TUFA, Elongation factor Tu, chloroplastic, Glycine max [Q43467]

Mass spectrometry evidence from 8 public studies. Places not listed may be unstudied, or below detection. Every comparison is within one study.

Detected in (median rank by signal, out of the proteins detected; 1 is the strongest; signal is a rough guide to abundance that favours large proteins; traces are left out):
alternative protein food — no. 230 of 4300 (1 study)
leaf — no. 200 of 1800 (4 studies, 34 to 650)
leaf (Glycine max with Tetranychus urticae) — no. 150 of 840 (1 study)
seed — no. 850 of 3500 (1 study)
tofu — no. 640 of 1300 (1 study)

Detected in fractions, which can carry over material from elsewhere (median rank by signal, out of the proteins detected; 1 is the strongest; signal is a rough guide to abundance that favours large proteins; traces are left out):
root nodule, mitochondria — no. 520 of 2600 (1 study)